# LOC100306364 – CBS domain-containing protein in Glycine max [I1JHP9]

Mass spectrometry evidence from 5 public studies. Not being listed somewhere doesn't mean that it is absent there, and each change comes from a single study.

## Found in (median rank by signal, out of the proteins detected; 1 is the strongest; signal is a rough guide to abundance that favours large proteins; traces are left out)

radicle: rank 240 of 3100 (1 study)
seed: rank 370 of 3500 (1 study)
alternative protein food: rank 450 of 4300 (1 study)
leaf: rank 740 of 7200 (1 study)
root: rank 1200 of 5500 (1 study)

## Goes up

50 mM CaCl2 vs water, in radicles of germinating soybean seeds: 1.6× (n=3)